Title: H1F0, H1 histone family member 0, Sus scrofa [A0A287BQW3]

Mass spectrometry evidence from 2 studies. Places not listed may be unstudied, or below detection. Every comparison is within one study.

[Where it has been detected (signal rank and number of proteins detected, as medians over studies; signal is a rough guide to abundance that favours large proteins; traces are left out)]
* stomach fundus [#430 of 2400 (1 study)]
* jejunum [#570 of 3500 (1 study)]
* peripheral blood mononuclear cells [#1000 of 2800 (1 study)]
* ileum [#1200 of 3300 (1 study)]
* distal colon [#1400 of 3200 (1 study)]
* stomach pylorus [#1700 of 3000 (1 study)]
* duodenum [#2300 of 3500 (1 study)]